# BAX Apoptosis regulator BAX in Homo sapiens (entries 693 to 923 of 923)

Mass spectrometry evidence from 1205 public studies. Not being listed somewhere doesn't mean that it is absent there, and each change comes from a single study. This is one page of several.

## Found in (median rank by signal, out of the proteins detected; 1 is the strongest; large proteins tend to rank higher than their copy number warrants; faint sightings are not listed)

• perirhinal cortex [#2900 of 4900 (1 study)]
• hippocampus [#2900 of 4700 (2 studies, 2800 to 3100)]
• CA1 region of hippocampus [#3100 of 5300 (1 study)]
• prefrontal cortex [#4000 of 8500 (1 study)]
• germinal vesicle oocytes [#3300 of 6000 (1 study)]
• SU.86.86 cells [#3800 of 7900 (1 study)]
• 293T cells [#3800 of 7600 (1 study)]
• dentate gyrus [#3000 of 4900 (1 study)]
• 293T cells (Homo sapiens with Severe acute respiratory syndrome coronavirus 2) [#3800 of 7600 (1 study)]
• pelvis bone marrow [#3200 of 5500 (1 study)]
• entorhinal cortex [#3100 of 4800 (1 study)]
• A549-hACE2 cells [#3600 of 6700 (1 study)]
• THP-1 macrophages (Homo sapiens with Vaccinia virus) [#3800 of 7200 (1 study)]
• HCCLM3 cells [#3400 of 5800 (1 study)]
• A549-hACE2 cells (Homo sapiens with Severe acute respiratory syndrome coronavirus 2) [#3700 of 6700 (1 study)]
• cerebral cortex [#3600 of 6100 (2 studies, 3100 to 4100)]
• pericytes [#3800 of 6500 (1 study)]
• SEM cells [#4200 of 8100 (1 study)]
• HaCaT cells (Homo sapiens with Human alphaherpesvirus 1) [#3600 of 5800 (1 study)]
• UM-UC-3 cells [#3400 of 5200 (1 study)]
• heart left ventricle [#3500 of 5500 (3 studies, 1200 to 3600)]
• organotypic epidermis [#4000 of 6700 (1 study)]
• LS180 cells [#5100 of 11000 (1 study)]
• left atrium [#3700 of 5300 (1 study)]
• Jurkat cells [#4500 of 7500 (2 studies, 4100 to 4900)]
• renal proximal tubular epithelial cells (Homo sapiens with BK polyomavirus) [#4700 of 7500 (1 study)]
• hippocampal graft (Homo sapiens with Mus musculus) [#4900 of 7600 (1 study)]
• D283 Med cells [#5600 of 9600 (1 study)]
• renal proximal tubular epithelial cells [#5100 of 7500 (1 study)]

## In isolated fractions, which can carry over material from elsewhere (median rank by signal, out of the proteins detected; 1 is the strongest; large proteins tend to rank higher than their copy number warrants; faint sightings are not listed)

• P493-6 cells, membranes [#17 of 2700 (1 study)]
• SHEP21N cells, membranes [#190 of 3200 (1 study)]
• U2OS cells, mitochondrial membranes [#210 of 3600 (1 study)]
• THP-1 macrophages, lipid droplets [#190 of 1600 (1 study)]
• HT-1197 cells, amyloid fraction [#200 of 1500 (1 study)]
• BEAS-2B cells, cytoplasm [#370 of 3800 (1 study)]
• HEK293F cells, cytoplasm [#470 of 5700 (1 study)]
• MDA-MB-231 cells, membranes [#420 of 4300 (1 study)]
• HEK293T cells, mitochondria [#370 of 2800 (2 studies, 260 to 480)]
• HCT116 cells, mitochondria [#250 of 1000 (1 study)]
• rhabdomyosarcoma cells, membranes [#540 of 4500 (1 study)]
• foreskin fibroblasts, cytoplasm [#650 of 5900 (1 study)]
• IMR-5 cells, plasma membrane [#580 of 4500 (1 study)]
• umbilical vein endothelial cells, mitochondria (Homo sapiens with Acinetobacter baumannii) [#440 of 2600 (1 study)]
• induced pluripotent stem cells, mitochondria-enriched membranes [#520 of 3300 (1 study)]
• Kelly cells, plasma membrane [#540 of 3400 (1 study)]
• fetal cortex cerebroids, insoluble extracellular matrix fraction [#470 of 2500 (1 study)]
• IMR-90 cells, soluble fraction [#810 of 7100 (1 study)]
• RT4 cells, amyloid fraction [#380 of 1300 (1 study)]
• lung, soluble fraction [#500 of 2300 (1 study)]
• MRC-5 cells, membranes [#560 of 2800 (1 study)]
• HEK293F cells, microsomes [#650 of 3500 (1 study)]
• HEK293F cells, cytosol [#600 of 2900 (1 study)]
• engineered vascular tissue, soluble extract [#1100 of 8100 (1 study)]
• AMO-1 cells, cell surface [#730 of 3400 (1 study)]
• U2OS cells, mitochondria [#580 of 2100 (1 study)]
• SH-SY5Y cells, extracellular neuromelanin-like granules [#550 of 1900 (1 study)]
• kidney organoids, cellular fraction [#840 of 4100 (1 study)]
• neuroblastoma xenograft, plasma membrane [#860 of 4300 (1 study)]
• SH-SY5Y cells, plasma membrane [#920 of 4600 (1 study)]
• myotubes, culture medium [#690 of 2500 (1 study)]
• HEK293 cells, mitochondria [#940 of 4300 (2 studies, 490 to 1400)]
• NCI-H358 tumoroids, extracellular matrix extract [#730 of 2500 (1 study)]
• umbilical vein endothelial cells, mitochondria [#780 of 2900 (1 study)]
• MDA-MB-231 cells, cytosol [#960 of 4200 (1 study)]
• U2OS cells, mitochondria-enriched membranes [#930 of 3900 (1 study)]
• HAP1 cells, mitochondria [#800 of 2700 (1 study)]
• SH-SY5Y cells, mitochondria [#840 of 3000 (1 study)]
• Huh7 cells, cytoplasm [#1200 of 5700 (1 study)]
• K562 cells, mitochondria [#880 of 3100 (1 study)]
• myoblasts, membranes [#860 of 3000 (1 study)]
• NCI-H358 cells in decellularized lung scaffold, extracellular matrix extract (Homo sapiens with Rattus norvegicus) [#850 of 3000 (1 study)]
• NBL-S cells, plasma membrane [#1100 of 4800 (1 study)]
• A549 cells, late endosomes (Homo sapiens with Influenza A virus) [#1400 of 7200 (1 study)]
• fibroblasts, cytosol [#1400 of 6100 (1 study)]
• fibroblasts, cytosol (Homo sapiens with Murine respirovirus) [#1600 of 5900 (1 study)]
• iPSC-derived cardiac fibroblast matrix, decellularized extracellular matrix [#1600 of 5700 (1 study)]
• A549 cells, early endosomes (Homo sapiens with Influenza A virus) [#1800 of 7400 (1 study)]

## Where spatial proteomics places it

• mitochondrion [Flp-In 293 cells, MRC-5 cells, fibroblasts, HEK293 cells]

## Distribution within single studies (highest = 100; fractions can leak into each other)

• pleura cancer cell lines 100, kidney cancer cell lines 74, soft tissue cancer cell lines 69, skin cancer cell lines 61, down to prostate cancer cell lines 30
• liver sinusoidal endothelial cells 100, hepatic stellate cells 71, Kupffer cells 64, hepatocytes 5
• MV4-11 cells 100, SIG-M5 cells 76, OCI-AML2 cells 76, SD-1 cells 73, down to PLB-985 cells 16
• G-361 cells 100, A375 cells 43, SK-MEL-1 cells 34, RPMI-7951 cells 32, down to SH-4 cells 27
• TALL-104 cells 100, COG-LL-355h cells 58, COG-LL-356h cells 53, CCRF-SB cells 49, down to Jurkat cells 12
• TT cells 100, COR-L24 cells 98, KYSE-270 cells 24, SU.86.86 cells 23
• fractions of trophectoderm stem cells: whole 100, extracellular vesicles 91, nanovesicles 34
• SK-N-AS cells 100, CAL-33 cells 83, HEK293T cells 64, Jurkat cells 1
• stromal vascular fraction 100, white adipose tissue 37, adipocytes 29
• U2OS cells 100, RPE1 cells 68, HEK293T cells 67, HCT116 cells 32
• SK-MEL-147 cells 100, LPS141 cells 96, NCI-H2030 cells 59, BLM cells 57, down to Jurkat cells 7
• SW1990 cells 100, HPAC cells 55, Panc 10.05 cells 55, AsPC-1 cells 25, down to PANC-1 cells 16
• U2OS cells 100, GAMG cells 53, HepG2 cells 48, HEK293 cells 43, down to Jurkat cells 1
• NCI-H23 cells culture medium 100, NCI-H1975 cells culture medium 93, NCI-H1437 cells culture medium 43
• astrocytes 100, GIN31 cells 32, GIN28 cells 28, GIN8 cells 24
• astrocytes membranes 100, GIN31 cells membranes 52, GIN28 cells membranes 40, GIN8 cells membranes 29
• JHOC-5 cells 100, A2780 cells 76, SK-OV-3 cells 57, IGROV1 cells 47, down to NIH:OVCAR-3 cells 18
• fractions of neural stem cells: cytosol 100, whole 89, nucleus 49
• NOMO-1 cells 100, MOLM-16 cells 67, K562 cells 38
• fractions of HEK293T cells: whole 100, REEP5-positive ER membrane vesicles 67, microsomes 42
• fractions of HEK293T cells: whole 100, microsomes 39, SEC61b-positive ER membrane vesicles 35
• fractions of MDA-MB-231 cells: large extracellular vesicles 100, blebbisomes 74, motile vesicles 71, small extracellular vesicles 23

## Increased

• RTCB knockout vs non-targeting control, both pre-treated with interferon alpha [human A549 lung adenocarcinoma cells pre-treated with interferon alpha]: 1.5× (n=4)
• cisplatin vs dimethylformamide vehicle [human A549 lung carcinoma cells]: 1.9× (n=5)
• adrenocortical tumour vs normal adrenal tissue [adrenal gland tissue from children]: 1.8× (n=32)
• EBV infection (28 days) vs uninfected [primary B cells isolated from human peripheral blood and cultured]: 1.6× (n=3)
• 24 h after induction vs uninduced, both DMSO vehicle [chromatin fraction of human BLaER1 cells]: 1.8× (n=3)
• triple-negative breast tumor vs matched adjacent non-tumor tissue [surgically resected breast tissue from patients with triple-negative breast cancer]: 2.4× (n=9)
• SARS-CoV-2 infection (24 h) vs mock [human Calu-3 cells]: 1.5× (n=3)
• hESC-macrophage engraftment vs no macrophages, day 3 [engineered cardiac microtissues from human embryonic stem cell-derived cardiomyocytes and fibroblasts]: 1.8× (n=7)
• TWS119 (7 µmol/L) vs DMSO [chronically stimulated human primary CD8+ T cells expanded in culture]: 2× (n=3)
• development group (neonates and infants) vs children and adults [brain microvessels isolated from post-mortem human cortex]: 6.3× (n=10)
• cortical organoids (IDMA medium) vs undifferentiated iPSCs [10-week cortical organoids differentiated from human induced pluripotent stem cells vs human induced pluripotent stem cells (UCLiOO017-A-1 line)]: quantified only in IDMA organoid (n=3)
• cortical organoids (BrainPhys medium) vs undifferentiated iPSCs [10-week cortical organoids differentiated from human induced pluripotent stem cells vs human induced pluripotent stem cells (UCLiOO017-A-1 line)]: quantified only in BrainPhys organoid (n=3)
• cerebral amyloid angiopathy vs non-demented controls (Braak 0-3) [frontal cortex tissue homogenates from human donors]: 1.7× (n=5)
• CSC-enriched spheroids in serum-free 3D culture vs adherent parental cells in serum-containing medium [human HCT116 colorectal cancer cells]: 1.7× (n=3)
• ATPAF1, ATPAF2 and FMC1 triple knockout vs wild type [mitoplasts from human HEK293 cells]: 1.6× (n=2)
• chronic heat stress 39 °C for 4 days vs 37 °C, wild type [human HEK293T cells]: 2.8× (n=3)
• chronic heat stress 39 °C for 4 days vs 37 °C, Hsp90α knockout [human HEK293T cells]: 3.6× (n=3)
• chronic heat stress 39 °C for 4 days vs 37 °C, Hsp90β knockout [human HEK293T cells]: 2.8× (n=3)
• HNF4A DNA-binding domain deletion vs wild type, at day 9 [hepatic progenitor cells (day 9 of differentiation) derived from human embryonic stem cells]: 2.2× (n=4)
• HNF4A SUMO consensus motif mutant (K365R, D367A) vs wild type, at day 9 [hepatic progenitor cells (day 9 of differentiation) derived from human embryonic stem cells]: 1.7× (n=4)
• HNF4A DNA-binding domain deletion vs wild type, at day 16 [immature hepatocytes (day 16 of differentiation) derived from human embryonic stem cells]: 2× (n=4)
• HCMV infection (48 h) vs mock, in wild-type cells [human HFF-1 foreskin fibroblasts]: 1.6× (n=4)
• HCMV infection (72 h) vs mock, in wild-type cells [human HFF-1 foreskin fibroblasts]: 1.5× (n=4)
• HCMV infection (72 h) vs mock, in ZAP knockout cells [human HFF-1 foreskin fibroblasts]: 1.6× (n=4)
• miR-940 overexpression vs control pre-miR transfection [human HT-1080 fibrosarcoma cells]: 1.6× (n=4)
• MERS-CoV infection (24 h) vs mock [human Huh7 hepatoma cells]: 1.6× (n=3)
• replicative senescent vs proliferative [NP-40-insoluble fraction of human IMR90 lung fibroblasts]: 1.7× (n=4)
• Inflachromene (5 days) vs untreated [proliferative early-passage human IMR90 lung fibroblasts]: 1.9× (n=3)
• induced hepatocytes vs iPSCs, both control [induced hepatocytes differentiated from human iPSCs in culture vs human induced pluripotent stem cells]: 2× (n=5)
• day 4 vs day 0 of neuronal differentiation [H9 human embryonic stem cells differentiating into induced neurons by NGN2 induction]: 2× (n=2)
• day 6 vs day 0 of neuronal differentiation [H9 human embryonic stem cells differentiating into induced neurons by NGN2 induction]: 2.4× (n=2)
• day 8 vs day 0 of neuronal differentiation [H9 human embryonic stem cells differentiating into induced neurons by NGN2 induction]: 2.9× (n=2)
• day 10 vs day 0 of neuronal differentiation [H9 human embryonic stem cells differentiating into induced neurons by NGN2 induction]: 3.3× (n=2)
• day 12 vs day 0 of neuronal differentiation [H9 human embryonic stem cells differentiating into induced neurons by NGN2 induction]: 3.2× (n=2)
• day 10 of neuronal differentiation vs undifferentiated iPSCs [human KOLF2.1J iPSCs differentiated into neurons in culture]: 1.6× (n=5)
• day 14 of neuronal differentiation vs undifferentiated iPSCs [human KOLF2.1J iPSCs differentiated into neurons in culture]: 1.5× (n=5)
• day 3 vs day 0 of doxycycline-induced NGN3 differentiation [human NGN3-inducible iPSC-derived neurons (NGN3m line) differentiated in culture]: 1.5× (n=3)
• day 4 of differentiation vs day 0 iPSCs [human Ff-I01 iPSCs differentiated into hepatocyte-like cells in 2D culture]: 1.4× (n=2)
• chronic BRAF-inhibitor resistant vs parental, both DMSO-treated [human K029A melanoma cells]: 1.7× (n=3)
• PMA vs untreated, in SNORD98-inactivated cells [human K562 cells with SNORD98 gene inactivated]: quantified only in SNORD98 KO PMA (n=4)
• severe alcohol-related hepatitis vs healthy liver [RIPA-soluble protein fraction of human liver tissue]: 1.6× (n=11)
• doxycycline-induced CTTN knockdown vs uninduced [Mel-167 circulating melanoma tumor cell line with doxycycline-inducible CTTN shRNA]: 2.3× (n=3)
• talazoparib (50 nM, 48 h) vs DMSO [human MEL202 R625G-DEG (SF3B1 revertant, degron knock-in) uveal melanoma cells]: 1.4× (n=2)
• acinar cell carcinoma vs normal [formalin-fixed paraffin-embedded pancreas tissue from people]: 2.5× (n=9)
• pancreatoblastoma vs normal [formalin-fixed paraffin-embedded pancreas tissue from people]: 2.6× (n=9)
• pancreatic ductal adenocarcinoma vs normal [formalin-fixed paraffin-embedded pancreas tissue from people]: 2× (n=9)
• 5 uM brequinar (7 days) vs DMSO [human PaTu-8902 pancreatic cancer cells]: 1.5× (n=3)
• signet ring carcinoma cells vs non-cancerous epithelial cells [laser-microdissected cells from formalin-fixed prostate tissue of a patient with signet ring cell carcinoma]: 1.9× (n=3)
• 10 µM TBBPA vs DMSO (8 days) [in vitro differentiated human SGBS adipocytes]: 1.6× (n=4)
• FT671 vs DMSO, undifferentiated [human SH-SY5Y neuroblastoma cells]: 2.5× (n=3)
• retinoic acid in 10% FBS for 6 days vs undifferentiated [human SH-SY5Y neuroblastoma cells]: 1.5× (n=3)
• retinoic acid then retinoic acid plus TPA in 10% FBS for 6 days vs undifferentiated [human SH-SY5Y neuroblastoma cells]: 1.5× (n=3)
• retinoic acid in 3% FBS for 6 days vs undifferentiated [human SH-SY5Y neuroblastoma cells]: 1.7× (n=3)
• differentiation for 10 days vs undifferentiated, wild type [human SH-SY5Y neuroblastoma cells]: 1.6× (n=3)
• MZ1-resistant vs parental [human SUM159 breast cancer cells]: 1.5× (n=4)

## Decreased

• ITM2B knockdown vs control [migrasomes purified from human 786-O renal carcinoma cells]: 1.5× (n=3)
• term vs second trimester gestation [extracellular vesicles isolated from human amniotic fluid]: 2.7× (n=6)
• 48 h after BCR stimulation vs before stimulation [primary chronic lymphocytic leukemia B cells from peripheral blood of patients, cultured ex vivo]: 1.5× (n=6)
• FBL knockdown vs scrambled control, 96 h [cultured human cells]: 1.4× (n=3)
• 120 days of differentiation vs undifferentiated stem cells [human neocortex-derived neuroepithelial stem cell cultures]: 1.7× (n=2)
• rosiglitazone vs solvent control [adipocytes differentiated in culture from stromal vascular fraction cells of human subcutaneous adipose tissue]: 1.6× (n=7)
• GTPBP8 knockout vs wild type [mitochondria isolated from human HEK293 cells]: 1.5× (n=3)
• SDHA knockout vs control [human HEK293 cells]: 1.5× (n=3)
• hypoxia (1% O2, 1 week) vs normoxia (21% O2) [human HEK293 wild-type cells]: 1.7× (n=3)
• NDUFB10 knockout vs wild type [human HEK293T cells]: 1.6× (n=3)
• 25 µM mitragynine (24 h) vs DMSO vehicle [human HT-29 colorectal adenocarcinoma cells]: 2× (n=5)
• 50 µM mitragynine (24 h) vs DMSO vehicle [human HT-29 colorectal adenocarcinoma cells]: 2× (n=5)
• day 15 vs day 9 of differentiation [human iPSC-derived NGN2-induced glial-free excitatory neurons (igNeurons) differentiated from iPSCs]: 1.7× (n=3)
• day 40 neurons vs undifferentiated iPSCs [human iPSC-derived NGN2-induced glial-free excitatory neurons (igNeurons) differentiated from iPSCs]: 2.6× (n=3)
• JC polyomavirus infection (day 14) vs mock infection [small extracellular vesicles from the supernatant of human iPSC-derived astrocytes]: 1.7× (n=4)
• JC polyomavirus infection (day 21) vs mock infection [small extracellular vesicles from the supernatant of human iPSC-derived astrocytes]: 1.7× (n=4)
• day 17 of differentiation vs day 0 iPSCs [human Ff-I01 iPSCs differentiated into hepatocyte-like cells in 2D culture]: 2.8× (n=2)
• day 21 of differentiation vs day 0 iPSCs [human Ff-I01 iPSCs differentiated into hepatocyte-like cells in 2D culture]: 2.5× (n=3)
• MALAT1 knockdown vs negative control [human LM3 hepatocellular carcinoma cells]: 2.1× (n=3)
• 10 nM R1881 vs ethanol vehicle [human LNCaP cells grown in charcoal-stripped serum medium]: 1.5× (n=3)
• CL1-5 cell line vs CL1-0 cell line [membrane proteins from human lung adenocarcinoma cell lines]: 2.4× (n=3)
• co-culture with neural progenitor cells vs spheroids alone [human MCF-7 breast cancer cells FACS-sorted from 3D spheroids]: 1.5× (n=4)
• 100 nM crenolanib vs DMSO control [extracellular vesicles secreted by human MOLM-14 acute myeloid leukemia cells]: 2× (n=3)
• 10 nM crenolanib plus 50 nM HPI-1 vs DMSO control [extracellular vesicles secreted by human MOLM-14 acute myeloid leukemia cells]: 1.9× (n=3)
• long-term zinc treatment vs untreated [human PC-3 prostate cancer cells]: 1.6× (n=3)
• PC3 prostate cancer cells vs benign RWPE-1 cells, both in MEM [human PC3 prostate cancer cells vs human RWPE-1 benign prostate epithelial cells]: 2.2× (n=3)
• postoperative leakage vs no leakage, day 3 after surgery [postoperative abdominal drain fluid from patients after pancreatic surgery]: 1.6× (n=14)
• chronic vs acute stimulation at day 6 [in vitro stimulated primary human T cells]: 2.3× (n=3)
• chronic vs acute stimulation at day 8 [in vitro stimulated primary human T cells]: 2.8× (n=3)
• TNF plus cycloheximide (24 h) vs before treatment [culture supernatant of human THP-1 cells]: 2.1× (n=4)
• 32 °C vs 37 °C in non-silencing control cells [human U-2 OS osteosarcoma cells]: 1.7× (n=4)

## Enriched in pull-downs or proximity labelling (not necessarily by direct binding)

• FLAG-PLIN5 pull-down vs FLAG-β-Gal pull-down [anti-FLAG pull-downs from human AC16 cardiomyocytes]: quantified only in PLIN5 wt IP (n=3)
• mEGFP-STXBP5 VAMP-like domain pull-down vs mEGFP alone [GFP-nanobody pull-downs from human endothelial cells expressing mEGFP-tagged proteins]: quantified only in VLD pull-down (n=3)
• TurboID-CFTR WT pull-down vs non-transfected cells [streptavidin pull-downs of biotinylated proteins from human HEK293 cells]: quantified only in TurboID-CFTR WT (n=4)
• FLAG-TOM20 pull-down vs control pull-down [anti-FLAG pull-downs of mitochondria from human HEK293 Flp-In T-REx cells]: 6.5× (n=4)
• hydroxylamine-treated (S-palmitoylated protein enrichment) vs no hydroxylamine control [acyl-biotin exchange streptavidin pull-downs from human HEK293 cells]: quantified only in hydroxylamine (n=4)
• GFP-TRIB2 pull-down vs GFP alone [anti-GFP pull-downs from human HEK293T cells transiently expressing GFP-fusion proteins]: 3.1× (n=3)
• split TurboID tau repeat domain proximity labeling vs mock transfection [streptavidin pull-downs of biotinylated proteins from human HEK293T cells]: quantified only in split TurboID TauRD (n=6)
• TOMM22-FLAG pull-down vs empty vector pull-down [anti-FLAG pull-downs from mitochondria of human HEK293T cells]: 5.6× (n=4)
• TOMM22-FLAG pull-down vs empty vector pull-down, both after tBu-PhoX crosslinking [anti-FLAG pull-downs from mitochondria of human HEK293T cells]: 43× (n=5)
• AFG3L2-His pull-down vs cells without His-tagged bait [anti-His pull-downs from human HEK293T Flp-In T-REx cells after DSP cross-linking and digitonin lysis]: 2.9× (n=4)
• AFG3L2 E408Q-His pull-down vs cells without His-tagged bait [anti-His pull-downs from human HEK293T Flp-In T-REx cells after DSP cross-linking and digitonin lysis]: 3× (n=4)
• His-VHHp62 pull-down vs beads without VHHp62 [anti-His magnetic bead pull-downs from lysates of human Huh7 cells]: 2.1× (n=3)
• Flag-UBL3 pull-down vs Flag-UBL3 C113/114A mutant pull-down [anti-FLAG pull-downs from human MDA-MB-231 cells]: 15× (n=3)
• OB-b3 probe vs parent compound OB-b alone [streptavidin-type (NeutrAvidin) enrichment of probe-labelled proteins from human SJSA-1 cells]: quantified only in probe (n=4)
• APEX2-ULK1-K46I vs APEX2 alone, both tethered to mitochondria [APEX2 proximity-labelling streptavidin pull-downs from human U2OS Flp-In T-REx cells expressing mitochondria-anchored FRB-FIS1]: 5.5× (n=3)
• MCL1 pull-down vs control IgG, in control siRNA cells [immunoprecipitates from human U2OS cells]: quantified only in MCL1 IP, control siRNA (n=3)
• MCL1 pull-down vs control IgG, in HUWE1 siRNA cells [immunoprecipitates from human U2OS cells]: quantified only in MCL1 IP, HUWE1 knockdown (n=3)

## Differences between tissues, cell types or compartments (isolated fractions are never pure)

• primary adipocytes vs stromal vascular fraction [Homo sapiens]: 3.4× lower (n=7)
• immune-enriched vs tumor-enriched cellular neighborhood [archival FFPE triple-negative breast cancer tissue, laser-microdissected cellular neighborhoods]: 1.5× higher (n=4)
• cultured fibroblasts vs cultured keratinocytes [Homo sapiens]: 2.5× higher (n=5)
• epithelium overlying fibroblastic foci vs IPF alveoli [laser-capture microdissected formalin-fixed lung tissue from humans]: 1.7× higher (n=11)
• fibroblastic foci vs IPF alveoli [laser-capture microdissected formalin-fixed lung tissue from humans]: 3.6× lower (n=12)
• nuclear vs cytoplasmic fraction, mock-infected [Homo sapiens foreskin fibroblasts]: 4.1× lower (n=3)
• immortalized HCMEC/D3 cells vs primary HBMVEC [Homo sapiens]: 3.6× lower (n=3)
• HCT116 vs HCT15 cells, both with BSA vehicle [Homo sapiens]: 1.9× lower (n=6)
• nuclear fraction vs cytoplasmic fraction [Homo sapiens HEK293F cells]: 5.7× lower (n=4)
• microsomes vs cell lysate [human HEK293T cells expressing cleavable epitope-tagged REEP5]: 2.4× lower (n=3)
• microsomes vs cell lysate [human HEK293T cells expressing cleavable epitope-tagged SEC61b]: 2.7× lower (n=3)
• hepatic stellate cells vs hepatocytes [Homo sapiens]: 9.9× higher (n=3)
• HT-29 cells vs iPSCs [Homo sapiens]: 1.5× lower (n=3)
• Huh-7 Lunet hepatoma cells vs HEK293 cells [Homo sapiens]: 2.3× higher (n=4)
• KURAMOCHI vs NIHOVCAR3 cells [Homo sapiens]: 2.5× higher (n=6)
• KURAMOCHI vs CAOV3 cells [Homo sapiens]: 1.8× higher (n=6)
• liver sinusoidal endothelial cells vs hepatocytes [Homo sapiens]: 17× higher (n=3)
• low-density vs normal-density neutrophils, both after surgery [Homo sapiens]: 2.1× lower (n=4)
• MCF-7 vs HEK293 cells [Homo sapiens]: 1.9× higher (n=3)
• MoVes vs small EVs [extracellular vesicles from human MDA-MB-231 breast cancer cells]: 3.2× higher (n=3)
• nucleus vs whole cell input [human neural stem cells]: 1.8× lower (n=4)
• nucleus vs cytosol [human neural stem cells]: 2× lower (n=4)
• ductal organoids vs exocrine tissue [Homo sapiens]: 4.9× higher (n=2)
• PC3 vs 22RV1 cells, both vehicle controls in full medium [Homo sapiens]: 2.9× lower (n=2)
• RKO cells vs iPSCs [Homo sapiens]: 1.6× lower (n=3)
• extruded nanovesicles vs whole cell lysate [Homo sapiens trophectoderm stem cells]: 3.5× lower (n=5)
• whole adipose tissue vs stromal vascular fraction [Homo sapiens]: 2.5× lower (n=7)

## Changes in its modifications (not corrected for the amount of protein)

• K64 acetylation (Q07812): HDAC3 knockout with catalytically inactive HDAC3 vs wild type [human HAP1 cells]: 1.8× lower (n=3)